**Dmel\CG17734, GEO12665p1 in Drosophila melanogaster**

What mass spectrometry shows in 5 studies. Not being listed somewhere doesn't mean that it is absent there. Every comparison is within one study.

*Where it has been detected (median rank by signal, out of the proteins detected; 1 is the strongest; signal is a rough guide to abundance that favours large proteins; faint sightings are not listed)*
- larva — rank 540 of 5000 (1 study)
- prepupa — rank 1900 of 6900 (1 study)
- head — rank 2000 of 4600 (2 studies, 1300 to 2700)

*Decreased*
- salm knockdown vs wild type, in indirect flight muscles of adult Drosophila melanogaster: 5.7× (n=2)

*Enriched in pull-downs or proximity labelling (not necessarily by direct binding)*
- GFP-Muskelin pull-down vs non-transgenic control pull-down, in anti-GFP pull-downs from 0-2 hour old Drosophila melanogaster embryos: quantified only in GFP-Muskelin (n=2)

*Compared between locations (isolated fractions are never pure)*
- jump muscle vs flight muscle, in Drosophila melanogaster: 110× lower (n=2)